Title: ZMO1183 (TPR repeat-containing protein), Zymomonas mobilis

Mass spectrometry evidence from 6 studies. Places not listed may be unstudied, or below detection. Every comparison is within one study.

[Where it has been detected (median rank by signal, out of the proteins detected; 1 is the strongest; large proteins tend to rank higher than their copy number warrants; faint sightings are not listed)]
- cultured cells	#950 of 1500 (6 studies, 790 to 1000)

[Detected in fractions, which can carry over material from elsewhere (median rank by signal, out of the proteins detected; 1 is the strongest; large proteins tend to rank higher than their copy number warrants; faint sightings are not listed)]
- cultured cells, culture medium	#290 of 1200 (1 study)

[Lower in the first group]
- cellobiose-adapted growth vs glucose growth — extracellular fraction (culture supernatant) of Zymomonas mobilis ZM4 expressing Caulobacter crescentus glycosyl hydrolase GH3 — 3.1x (n=3)
- sucrose-adapted growth vs glucose growth — extracellular fraction (culture supernatant) of Zymomonas mobilis ZM4 expressing Caulobacter crescentus glycosyl hydrolase GH3 — 1.8x (n=3)